PA14_61360, Putative acetyltransferase in Pseudomonas aeruginosa [A0A0H2ZGH6]

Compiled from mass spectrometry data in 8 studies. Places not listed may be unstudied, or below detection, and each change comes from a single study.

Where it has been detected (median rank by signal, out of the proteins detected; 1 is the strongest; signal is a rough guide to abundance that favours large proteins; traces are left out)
pellicle biofilm  rank 860 of 1800 (1 study)
cultured cells  rank 1100 of 2600 (7 studies, 530 to 1800)

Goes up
nutrient-replete growth vs 48 h nitrogen starvation, in Pseudomonas aeruginosa UCBPP-PA14 cells in MOPS minimal medium: 2-fold (n=4)
3 h vs 1 h of growth, in Pseudomonas aeruginosa PA14 liquid cultures: 1.8-fold (n=4)